**Kinesin, putative (LDBPK_161570) in Leishmania donovani**

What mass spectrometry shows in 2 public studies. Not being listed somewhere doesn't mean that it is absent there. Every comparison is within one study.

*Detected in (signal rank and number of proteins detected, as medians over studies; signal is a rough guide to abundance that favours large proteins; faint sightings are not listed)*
- axenic amastigotes [no. 470 of 2500 (1 study)]
- cultured cells [no. 3000 of 5800 (2 studies, 2000 to 4000)]

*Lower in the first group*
- 24 h putrescine starvation vs putrescine-supplemented 0 h, in Leishmania donovani ornithine decarboxylase deletion (del-odc) promastigotes: 1.4x (n=3)
- 48 h putrescine starvation vs putrescine-supplemented 0 h, in Leishmania donovani ornithine decarboxylase deletion (del-odc) promastigotes: 2x (n=3)
- 48 h spermidine starvation vs spermidine-supplemented 0 h, in Leishmania donovani spermidine synthase deletion (del-spdsyn) promastigotes: 1.3x (n=3)